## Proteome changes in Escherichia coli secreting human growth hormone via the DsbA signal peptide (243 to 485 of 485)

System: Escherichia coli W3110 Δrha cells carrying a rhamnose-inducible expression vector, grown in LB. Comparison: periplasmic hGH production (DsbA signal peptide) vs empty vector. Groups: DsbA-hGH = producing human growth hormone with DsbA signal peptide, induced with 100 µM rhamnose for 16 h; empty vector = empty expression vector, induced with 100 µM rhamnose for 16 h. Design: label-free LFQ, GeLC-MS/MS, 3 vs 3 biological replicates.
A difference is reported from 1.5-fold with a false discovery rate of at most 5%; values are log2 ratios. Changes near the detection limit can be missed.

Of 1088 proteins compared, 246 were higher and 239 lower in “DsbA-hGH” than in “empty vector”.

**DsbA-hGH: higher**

| symbol | protein id | protein | log2 ratio | same direction in | q |
| --- | --- | --- | --- | --- | --- |
| lolB | P61320 | Outer-membrane lipoprotein LolB | +1.1 | 3/3 | 0.02 |
| wbbK | P37751 | Putative glycosyltransferase WbbK | +1.1 | 3/3 | 0.004 |
| yciT | P76034 | Uncharacterized HTH-type transcriptional regulator YciT | +1.1 | 3/3 | 0.008 |
| rpoA | P0A7Z4 | DNA-directed RNA polymerase subunit alpha | +1.1 | 3/3 | 0.0008 |
| ftsH | P0AAI3 | ATP-dependent zinc metalloprotease FtsH | +1.1 | 3/3 | 0.003 |
| fliL | P0ABX8 | Flagellar protein FliL | +1.1 | 3/3 | 0.002 |
| mukE | P22524 | Chromosome partition protein MukE | +1.1 | 3/3 | 0.002 |
| pfkA | P0A796 | ATP-dependent 6-phosphofructokinase isozyme 1 | +1.1 | 3/3 | 0.0008 |
| cysH | P17854 | Phosphoadenosine 5'-phosphosulfate reductase | +1.1 | 3/3 | 0.007 |
| fabI | P0AEK4 | Enoyl-[acyl-carrier-protein] reductase [NADH] FabI | +1.1 | 3/3 | 0.001 |
| tsx | P0A927 | Nucleoside-specific channel-forming protein Tsx | +1.1 | 3/3 | 0.01 |
| hpt | P0A9M2 | Hypoxanthine phosphoribosyltransferase | +1.1 | 3/3 | 0.005 |
| speA | P21170 | Biosynthetic arginine decarboxylase | +1.0 | 3/3 | 0.003 |
| purU | P37051 | Formyltetrahydrofolate deformylase | +1.0 | 3/3 | 0.006 |
| ompF | P02931 | Outer membrane porin F | +1.0 | 3/3 | 0.001 |
| wzyE | P27835 | Probable ECA polymerase | +1.0 | 3/3 | 0.003 |
| rcsF | P69411 | Outer membrane lipoprotein RcsF | +1.0 | 3/3 | 0.002 |
| rodZ | P27434 | Cytoskeleton protein RodZ | +1.0 | 3/3 | 0.008 |
| speB | P60651 | Agmatinase | +1.0 | 3/3 | 0.002 |
| panB | P31057 | 3-methyl-2-oxobutanoate hydroxymethyltransferase | +1.0 | 3/3 | 0.003 |
| aceE | P0AFG8 | Pyruvate dehydrogenase E1 component | +1.0 | 3/3 | 0.003 |
| rpsB | P0A7V0 | Small ribosomal subunit protein uS2 | +1.0 | 3/3 | 0.02 |
| chrR | P0AGE6 | Quinone reductase | +1.0 | 3/3 | 0.003 |
| yfgM | P76576 | Ancillary SecYEG translocon subunit | +1.0 | 3/3 | 0.01 |
| betB | P17445 | Betaine aldehyde dehydrogenase | +1.0 | 3/3 | 0.004 |
| secG | P0AG99 | Protein-export membrane protein SecG | +1.0 | 3/3 | 0.003 |
| ybbO | P0AFP4 | Uncharacterized oxidoreductase YbbO | +1.0 | 3/3 | 0.002 |
| gltA | P0ABH7 | Citrate synthase | +1.0 | 3/3 | 0.003 |
| dacC | P08506 | D-alanyl-D-alanine carboxypeptidase DacC | +1.0 | 3/3 | 0.009 |
| plsB | P0A7A7 | Glycerol-3-phosphate acyltransferase | +1.0 | 3/3 | 0.003 |
| fliG | P0ABZ1 | Flagellar motor switch protein FliG | +1.0 | 3/3 | 0.001 |
| flgG | P0ABX5 | Flagellar basal-body rod protein FlgG | +1.0 | 3/3 | 0.02 |
| pyrI | P0A7F3 | Aspartate carbamoyltransferase regulatory chain | +1.0 | 3/3 | 0.006 |
| ppa | P0A7A9 | Inorganic pyrophosphatase | +1.0 | 3/3 | 0.004 |
| yadG | P36879 | Uncharacterized ABC transporter ATP-binding protein YadG | +0.9 | 3/3 | 0.002 |
| yaaA | P0A8I3 | DNA-binding and peroxide stress resistance protein YaaA | +0.9 | 3/3 | 0.009 |
| manX | P69797 | PTS system mannose-specific EIIAB component | +0.9 | 3/3 | 0.005 |
| sdhA | P0AC41 | Succinate dehydrogenase flavoprotein subunit | +0.9 | 3/3 | 0.0007 |
| msbA | P60752 | ATP-dependent lipid A-core flippase | +0.9 | 3/3 | 0.004 |
| pheS | P08312 | Phenylalanine--tRNA ligase alpha subunit | +0.9 | 3/3 | 0.0008 |
| pepA | P68767 | Cytosol aminopeptidase | +0.9 | 3/3 | 0.005 |
| wzzB | P76372 | Chain length determinant protein | +0.9 | 3/3 | 0.01 |
| creA | P0AE91 | Protein CreA | +0.9 | 3/3 | 0.01 |
| ftnA | P0A998 | Bacterial non-heme ferritin | +0.9 | 3/3 | 0.006 |
| metK | P0A817 | S-adenosylmethionine synthase | +0.9 | 3/3 | 0.003 |
| rplV | P61175 | Large ribosomal subunit protein uL22 | +0.9 | 3/3 | 0.005 |
| cstA | P15078 | Peptide transporter CstA | +0.9 | 3/3 | 0.02 |
| sucB | P0AFG6 | Dihydrolipoyllysine-residue succinyltransferase component of 2-oxoglutarate dehydrogenase complex | +0.9 | 3/3 | 0.001 |
| tsr | P02942 | Methyl-accepting chemotaxis protein I | +0.9 | 3/3 | 0.003 |
| nuoC | P33599 | NADH-quinone oxidoreductase subunit C/D | +0.9 | 3/3 | 0.0008 |
| pdxJ | P0A794 | Pyridoxine 5'-phosphate synthase | +0.9 | 3/3 | 0.008 |
| yfeY | P76537 | Uncharacterized protein YfeY | +0.9 | 3/3 | 0.005 |
| tamA | P0ADE4 | Translocation and assembly module subunit TamA | +0.9 | 3/3 | 0.01 |
| rplA | P0A7L0 | Large ribosomal subunit protein uL1 | +0.9 | 3/3 | 0.0008 |
| malK | P68187 | Maltose/maltodextrin import ATP-binding protein MalK | +0.9 | 3/3 | 0.01 |
| pykA | P21599 | Pyruvate kinase II | +0.9 | 3/3 | 0.01 |
| pnp | P05055 | Polyribonucleotide nucleotidyltransferase | +0.9 | 3/3 | 0.001 |
| fadL | P10384 | Long-chain fatty acid transport protein | +0.9 | 3/3 | 0.02 |
| coaBC | P0ABQ0 | Coenzyme A biosynthesis bifunctional protein CoaBC | +0.9 | 3/3 | 0.01 |
| iadA | P39377 | Isoaspartyl dipeptidase | +0.8 | 3/3 | 0.009 |
| ghrB | P37666 | Glyoxylate/hydroxypyruvate reductase B | +0.8 | 3/3 | 0.005 |
| dolP | P64596 | Outer membrane lipoprotein DolP | +0.8 | 3/3 | 0.002 |
| yjhU | P39356 | Uncharacterized transcriptional regulator YjhU | +0.8 | 3/3 | 0.004 |
| nlpA | P04846 | Lipoprotein 28 | +0.8 | 3/3 | 0.01 |
| groEL | P0A6F5 | Chaperonin GroEL | +0.8 | 3/3 | 0.002 |
| tyrS | P0AGJ9 | Tyrosine--tRNA ligase | +0.8 | 3/3 | 0.01 |
| cheR | P07364 | Chemotaxis protein methyltransferase | +0.8 | 3/3 | 0.04 |
| rdgC | P36767 | Recombination-associated protein RdgC | +0.8 | 3/3 | 0.03 |
| metL | P00562 | Bifunctional aspartokinase/homoserine dehydrogenase 2 | +0.8 | 3/3 | 0.04 |
| lsrD | P0AFS1 | Autoinducer 2 import system permease protein LsrD | +0.8 | 3/3 | 0.04 |
| nikR | P0A6Z6 | Nickel-responsive regulator | +0.8 | 2/2 | 0.03 |
| pykF | P0AD61 | Pyruvate kinase I | +0.8 | 3/3 | 0.005 |
| hldD | P67910 | ADP-L-glycero-D-manno-heptose-6-epimerase | +0.8 | 3/3 | 0.002 |
| gapA | P0A9B2 | Glyceraldehyde-3-phosphate dehydrogenase A | +0.8 | 3/3 | 0.03 |
| cnu | P64467 | OriC-binding nucleoid-associated protein | +0.8 | 3/3 | 0.01 |
| tatA | P69428 | Sec-independent protein translocase protein TatA | +0.8 | 3/3 | 0.008 |
| hemB | P0ACB2 | Delta-aminolevulinic acid dehydratase | +0.8 | 3/3 | 0.006 |
| panC | P31663 | Pantothenate synthetase | +0.8 | 3/3 | 0.006 |
| flgF | P75938 | Flagellar basal-body rod protein FlgF | +0.8 | 3/3 | 0.02 |
| potA | P69874 | Spermidine/putrescine import ATP-binding protein PotA | +0.8 | 3/3 | 0.005 |
| rpsP | P0A7T3 | Small ribosomal subunit protein bS16 | +0.8 | 3/3 | 0.04 |
| fliF | P25798 | Flagellar M-ring protein | +0.8 | 3/3 | 0.007 |
| cysD | P21156 | Sulfate adenylyltransferase subunit 2 | +0.8 | 3/3 | 0.01 |
| tolC | P02930 | Outer membrane protein TolC | +0.8 | 3/3 | 0.005 |
| cysM | P16703 | Cysteine synthase B | +0.8 | 3/3 | 0.007 |
| hflC | P0ABC3 | Modulator of FtsH protease HflC | +0.8 | 3/3 | 0.01 |
| puuC | P23883 | NADP/NAD-dependent aldehyde dehydrogenase PuuC | +0.7 | 3/3 | 0.03 |
| sucD | P0AGE9 | Succinate--CoA ligase [ADP-forming] subunit alpha | +0.7 | 3/3 | 0.004 |
| upp | P0A8F0 | Uracil phosphoribosyltransferase | +0.7 | 3/3 | 0.02 |
| wcaL | P71243 | Putative colanic acid biosynthesis glycosyltransferase WcaL | +0.7 | 3/3 | 0.01 |
| rpoE | P0AGB6 | ECF RNA polymerase sigma-E factor | +0.7 | 3/3 | 0.02 |
| lolD | P75957 | Lipoprotein-releasing system ATP-binding protein LolD | +0.7 | 3/3 | 0.02 |
| ypeA | P76539 | Acetyltransferase YpeA | +0.7 | 3/3 | 0.01 |
| hupA | P0ACF0 | DNA-binding protein HU-alpha | +0.7 | 3/3 | 0.002 |
| tar | P07017 | Methyl-accepting chemotaxis protein II | +0.7 | 3/3 | 0.006 |
| thrS | P0A8M3 | Threonine--tRNA ligase | +0.7 | 3/3 | 0.007 |
| bamC | P0A903 | Outer membrane protein assembly factor BamC | +0.7 | 3/3 | 0.005 |
| fliM | P06974 | Flagellar motor switch protein FliM | +0.7 | 3/3 | 0.01 |
| zapG | P0ADW3 | Z-ring associated protein G | +0.7 | 3/3 | 0.02 |
| murG | P17443 | UDP-N-acetylglucosamine--N-acetylmuramyl-(pentapeptide) pyrophosphoryl-undecaprenol N-acetylglucosamine transferase | +0.7 | 3/3 | 0.02 |
| plsX | P27247 | Phosphate acyltransferase | +0.7 | 3/3 | 0.02 |
| suhB | P0ADG4 | Nus factor SuhB | +0.7 | 3/3 | 0.008 |
| icd | P08200 | Isocitrate dehydrogenase [NADP] | +0.7 | 3/3 | 0.004 |
| ompX | P0A917 | Outer membrane protein X | +0.7 | 3/3 | 0.02 |
| hflK | P0ABC7 | Modulator of FtsH protease HflK | +0.7 | 3/3 | 0.007 |
| fdoG | P32176 | Formate dehydrogenase-O major subunit | +0.7 | 3/3 | 0.005 |
| fliI | P52612 | Flagellum-specific ATP synthase | +0.7 | 3/3 | 0.03 |
| ygiM | P0ADT8 | Uncharacterized protein YgiM | +0.7 | 3/3 | 0.009 |
| gldA | P0A9S5 | Glycerol dehydrogenase | +0.7 | 3/3 | 0.04 |
| ycgR | P76010 | Flagellar brake protein YcgR | +0.7 | 3/3 | 0.02 |
| wbbJ | P37750 | Putative lipopolysaccharide biosynthesis O-acetyl transferase WbbJ | +0.7 | 3/3 | 0.04 |
| rlmJ | P37634 | Ribosomal RNA large subunit methyltransferase J | +0.7 | 3/3 | 0.04 |
| atpF | P0ABA0 | ATP synthase subunit b | +0.7 | 3/3 | 0.006 |
| ybjQ | P0A8C1 | UPF0145 protein YbjQ | +0.7 | 3/3 | 0.04 |
| rplT | P0A7L3 | Large ribosomal subunit protein bL20 | +0.7 | 3/3 | 0.04 |
| trhP | P76403 | tRNA hydroxylation protein P | +0.7 | 3/3 | 0.04 |
| ghrA | P75913 | Glyoxylate/hydroxypyruvate reductase A | +0.7 | 3/3 | 0.02 |
| tufA/tufB | P0CE47 | Elongation factor Tu 1 | +0.6 | 3/3 | 0.004 |
| moaB | P0AEZ9 | Molybdenum cofactor biosynthesis protein B | +0.6 | 3/3 | 0.01 |
| rpsO | P0ADZ4 | Small ribosomal subunit protein uS15 | +0.6 | 3/3 | 0.03 |
| murA | P0A749 | UDP-N-acetylglucosamine 1-carboxyvinyltransferase | +0.6 | 3/3 | 0.02 |
| rihA | P41409 | Pyrimidine-specific ribonucleoside hydrolase RihA | +0.6 | 3/3 | 0.01 |
| dps | P0ABT2 | DNA protection during starvation protein | +0.6 | 3/3 | 0.02 |
| ppsR | P0A8A4 | Phosphoenolpyruvate synthase regulatory protein | +0.6 | 3/3 | 0.03 |

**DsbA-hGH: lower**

| gene | protein id | description | log2 ratio | same direction in | q |
| --- | --- | --- | --- | --- | --- |
| katE | P21179 | Catalase HPII | -1.4 | 3/3 | 0.0008 |
| tpx | P0A862 | Thiol peroxidase | -1.4 | 3/3 | 0.0008 |
| dppD | P0AAG0 | Dipeptide transport ATP-binding protein DppD | -1.4 | 3/3 | 0.002 |
| oppA | P23843 | Periplasmic oligopeptide-binding protein OppA | -1.4 | 3/3 | 0.0004 |
| nusB | P0A780 | Transcription antitermination protein NusB | -1.4 | 3/3 | 0.001 |
| ygfZ | P0ADE8 | tRNA-modifying protein YgfZ | -1.4 | 3/3 | 0.005 |
| talA | P0A867 | Transaldolase A | -1.4 | 3/3 | 0.001 |
| mtnN | P0AF12 | 5'-methylthioadenosine/S-adenosylhomocysteine nucleosidase | -1.4 | 2/2 | 0.003 |
| ddlA | P0A6J8 | D-alanine--D-alanine ligase A | -1.3 | 3/3 | 0.0009 |
| prc | P23865 | Tail-specific protease | -1.3 | 3/3 | 0.0007 |
| hcxB | P30178 | Hydroxycarboxylate dehydrogenase B | -1.3 | 2/2 | 0.002 |
| yghU | Q46845 | Disulfide-bond oxidoreductase YghU | -1.3 | 3/3 | 0.002 |
| sspA | P0ACA3 | Stringent starvation protein A | -1.3 | 3/3 | 0.005 |
| hdhA | P0AET8 | 7alpha-hydroxysteroid dehydrogenase | -1.3 | 3/3 | 0.0009 |
| moaC | P0A738 | Cyclic pyranopterin monophosphate synthase | -1.2 | 2/2 | 0.007 |
| cmk | P0A6I0 | Cytidylate kinase | -1.2 | 2/2 | 0.007 |
| slyA | P0A8W2 | Transcriptional regulator SlyA | -1.2 | 3/3 | 0.0008 |
| glcB | P37330 | Malate synthase G | -1.2 | 3/3 | 0.0008 |
| uxuA | P24215 | Mannonate dehydratase | -1.2 | 3/3 | 0.008 |
| prpB | P77541 | 2-methylisocitrate lyase | -1.2 | 3/3 | 0.005 |
| acnA | P25516 | Aconitate hydratase A | -1.2 | 3/3 | 0.01 |
| yafC | P30864 | Uncharacterized HTH-type transcriptional regulator YafC | -1.1 | 3/3 | 0.003 |
| mdoD | P40120 | Glucans biosynthesis protein D | -1.1 | 3/3 | 0.002 |
| rlmI | P75876 | Ribosomal RNA large subunit methyltransferase I | -1.1 | 3/3 | 0.007 |
| aldB | P37685 | Aldehyde dehydrogenase B | -1.1 | 3/3 | 0.004 |
| rpsN | P0AG59 | Small ribosomal subunit protein uS14 | -1.1 | 3/3 | 0.0008 |
| purL | P15254 | Phosphoribosylformylglycinamidine synthase | -1.1 | 3/3 | 0.009 |
| pckA | P22259 | Phosphoenolpyruvate carboxykinase (ATP) | -1.1 | 3/3 | 0.002 |
| rcsB | P0DMC7 | Transcriptional regulatory protein RcsB | -1.1 | 3/3 | 0.01 |
| ubiI | P25535 | 2-octaprenylphenol hydroxylase | -1.1 | 3/3 | 0.004 |
| gpmB | P0A7A2 | Probable phosphoglycerate mutase GpmB | -1.1 | 2/2 | 0.005 |
| gcvT | P27248 | Aminomethyltransferase | -1.1 | 3/3 | 0.003 |
| iscS | P0A6B7 | Cysteine desulfurase IscS | -1.1 | 3/3 | 0.002 |
| glgP | P0AC86 | Glycogen phosphorylase | -1.1 | 3/3 | 0.006 |
| ydiJ | P77748 | D-2-hydroxyglutarate dehydrogenase | -1.1 | 3/3 | 0.02 |
| coaA | P0A6I3 | Pantothenate kinase | -1.1 | 2/2 | 0.01 |
| tas | P0A9T4 | Protein tas | -1.0 | 3/3 | 0.002 |
| ydgH | P76177 | Protein YdgH | -1.0 | 3/3 | 0.002 |
| rpmB | P0A7M2 | Large ribosomal subunit protein bL28 | -1.0 | 3/3 | 0.03 |
| folD | P24186 | Bifunctional protein FolD | -1.0 | 3/3 | 0.02 |
| ribF | P0AG40 | Bifunctional riboflavin kinase/FMN adenylyltransferase | -1.0 | 3/3 | 0.003 |
| ydhF | P76187 | Oxidoreductase YdhF | -1.0 | 3/3 | 0.003 |
| rplP | P0ADY7 | Large ribosomal subunit protein uL16 | -1.0 | 3/3 | 0.005 |
| minE | P0A734 | Cell division topological specificity factor | -1.0 | 3/3 | 0.01 |
| ndk | P0A763 | Nucleoside diphosphate kinase | -1.0 | 3/3 | 0.02 |
| dnaJ | P08622 | Chaperone protein DnaJ | -1.0 | 3/3 | 0.02 |
| glcG | P0AEQ1 | Protein GlcG | -1.0 | 3/3 | 0.01 |
| rplO | P02413 | Large ribosomal subunit protein uL15 | -1.0 | 3/3 | 0.002 |
| cspD | P0A968 | Cold shock-like protein CspD | -0.9 | 3/3 | 0.007 |
| kgtP | P0AEX3 | Alpha-ketoglutarate permease | -0.9 | 3/3 | 0.008 |
| pepN | P04825 | Aminopeptidase N | -0.9 | 3/3 | 0.0008 |
| uspF | P37903 | Universal stress protein F | -0.9 | 3/3 | 0.003 |
| glcE | P52073 | Glycolate oxidase subunit GlcE | -0.9 | 3/3 | 0.007 |
| amiC | P63883 | N-acetylmuramoyl-L-alanine amidase AmiC | -0.9 | 3/3 | 0.01 |
| elbB | P0ABU5 | Glyoxalase ElbB | -0.9 | 3/3 | 0.04 |
| fklB | P0A9L3 | FKBP-type 22 kDa peptidyl-prolyl cis-trans isomerase | -0.9 | 3/3 | 0.007 |
| gpt | P0A9M5 | Xanthine-guanine phosphoribosyltransferase | -0.9 | 3/3 | 0.008 |
| ahpC | P0AE08 | Alkyl hydroperoxide reductase C | -0.9 | 3/3 | 0.006 |
| ligA | P15042 | DNA ligase | -0.9 | 3/3 | 0.003 |
| yniA | P77739 | Probable ketoamine kinase YniA | -0.9 | 3/3 | 0.006 |
| kdsB | P04951 | 3-deoxy-manno-octulosonate cytidylyltransferase | -0.9 | 3/3 | 0.02 |
| oppD | P76027 | Oligopeptide transport ATP-binding protein OppD | -0.9 | 3/3 | 0.02 |
| yajO | P77735 | 1-deoxyxylulose-5-phosphate synthase YajO | -0.9 | 3/3 | 0.01 |
| frdA | P00363 | Fumarate reductase flavoprotein subunit | -0.9 | 3/3 | 0.003 |
| rlmE | P0C0R7 | Ribosomal RNA large subunit methyltransferase E | -0.9 | 3/3 | 0.007 |
| rbfA | P0A7G2 | 30S ribosome-binding factor | -0.9 | 3/3 | 0.03 |
| nagA | P0AF18 | N-acetylglucosamine-6-phosphate deacetylase | -0.9 | 3/3 | 0.007 |
| xdhD | Q46814 | Probable hypoxanthine oxidase XdhD | -0.9 | 3/3 | 0.01 |
| rsgA | P39286 | Small ribosomal subunit biogenesis GTPase RsgA | -0.9 | 3/3 | 0.02 |
| queF | Q46920 | NADPH-dependent 7-cyano-7-deazaguanine reductase | -0.9 | 3/3 | 0.007 |
| yiiM | P32157 | Protein YiiM | -0.8 | 3/3 | 0.009 |
| fabA | P0A6Q3 | 3-hydroxydecanoyl-[acyl-carrier-protein] dehydratase | -0.8 | 3/3 | 0.02 |
| bglA | Q46829 | 6-phospho-beta-glucosidase BglA | -0.8 | 3/3 | 0.01 |
| astA | P0AE37 | Arginine N-succinyltransferase | -0.8 | 3/3 | 0.01 |
| fucO | P0A9S1 | Lactaldehyde reductase | -0.8 | 3/3 | 0.007 |
| groES | P0A6F9 | Co-chaperonin GroES | -0.8 | 3/3 | 0.005 |
| flu | P39180 | Antigen 43 | -0.8 | 3/3 | 0.03 |
| mfd | P30958 | Transcription-repair-coupling factor | -0.8 | 3/3 | 0.01 |
| leuS | P07813 | Leucine--tRNA ligase | -0.8 | 3/3 | 0.01 |
| malM | P03841 | Maltose operon periplasmic protein | -0.8 | 3/3 | 0.02 |
| rsmH | P60390 | Ribosomal RNA small subunit methyltransferase H | -0.8 | 3/3 | 0.03 |
| gabT | P22256 | 4-aminobutyrate aminotransferase GabT | -0.8 | 3/3 | 0.004 |
| rpsH | P0A7W7 | Small ribosomal subunit protein uS8 | -0.8 | 3/3 | 0.005 |
| rplW | P0ADZ0 | Large ribosomal subunit protein uL23 | -0.8 | 3/3 | 0.006 |
| ackA | P0A6A3 | Acetate kinase | -0.8 | 3/3 | 0.003 |
| mlaC | P0ADV7 | Intermembrane phospholipid transport system binding protein MlaC | -0.7 | 3/3 | 0.01 |
| relA | P0AG20 | GTP pyrophosphokinase | -0.7 | 3/3 | 0.01 |
| nrdB | P69924 | Ribonucleoside-diphosphate reductase 1 subunit beta | -0.7 | 3/3 | 0.01 |
| fumC | P05042 | Fumarate hydratase class II | -0.7 | 3/3 | 0.01 |
| ilvD | P05791 | Dihydroxy-acid dehydratase | -0.7 | 3/3 | 0.04 |
| prfC | P0A7I4 | Peptide chain release factor RF3 | -0.7 | 3/3 | 0.02 |
| uvrD | P03018 | DNA helicase II | -0.7 | 3/3 | 0.009 |
| yihX | P0A8Y3 | Alpha-D-glucose 1-phosphate phosphatase YihX | -0.7 | 3/3 | 0.03 |
| arcB | P0AEC3 | Aerobic respiration control sensor protein ArcB | -0.7 | 3/3 | 0.03 |
| rplX | P60624 | Large ribosomal subunit protein uL24 | -0.7 | 3/3 | 0.009 |
| rpsK | P0A7R9 | Small ribosomal subunit protein uS11 | -0.7 | 3/3 | 0.01 |
| ssnA | Q46812 | Putative aminohydrolase SsnA | -0.7 | 3/3 | 0.03 |
| fucU | P0AEN8 | L-fucose mutarotase | -0.7 | 3/3 | 0.03 |
| blc | P0A901 | Outer membrane lipoprotein Blc | -0.7 | 3/3 | 0.01 |
| ihfB | P0A6Y1 | Integration host factor subunit beta | -0.7 | 3/3 | 0.01 |
| iscU | P0ACD4 | Iron-sulfur cluster assembly scaffold protein IscU | -0.7 | 3/3 | 0.03 |
| uvrA | P0A698 | UvrABC system protein A | -0.7 | 3/3 | 0.02 |
| ptsP | P37177 | Phosphoenolpyruvate-dependent phosphotransferase system | -0.7 | 3/3 | 0.01 |
| yceM | P75931 | Putative oxidoreductase YceM | -0.7 | 3/3 | 0.03 |
| fur | P0A9A9 | Ferric uptake regulation protein | -0.7 | 3/3 | 0.02 |
| aspC | P00509 | Aspartate aminotransferase | -0.6 | 3/3 | 0.01 |
| nfuA | P63020 | Fe/S biogenesis protein NfuA | -0.6 | 3/3 | 0.02 |
| rplM | P0AA10 | Large ribosomal subunit protein uL13 | -0.6 | 3/3 | 0.007 |
| argR | P0A6D0 | Arginine repressor | -0.6 | 3/3 | 0.03 |
| murC | P17952 | UDP-N-acetylmuramate--L-alanine ligase | -0.6 | 3/3 | 0.02 |
| paaK | P76085 | Phenylacetate-coenzyme A ligase | -0.6 | 3/3 | 0.02 |
| yhgF | P46837 | Protein YhgF | -0.6 | 3/3 | 0.02 |
| ftsP | P26648 | Cell division protein FtsP | -0.6 | 3/3 | 0.01 |
| prpD | P77243 | 2-methylcitrate dehydratase | -0.6 | 3/3 | 0.02 |
| fabB | P0A953 | 3-oxoacyl-[acyl-carrier-protein] synthase 1 | -0.6 | 3/3 | 0.02 |
| dppF | P37313 | Dipeptide transport ATP-binding protein DppF | -0.6 | 3/3 | 0.01 |
| uspG | P39177 | Universal stress protein UP12 | -0.6 | 3/3 | 0.03 |
| mlc | P50456 | DNA-binding transcriptional repressor Mlc | -0.6 | 3/3 | 0.03 |
| ychF | P0ABU2 | Ribosome-binding ATPase YchF | -0.6 | 3/3 | 0.03 |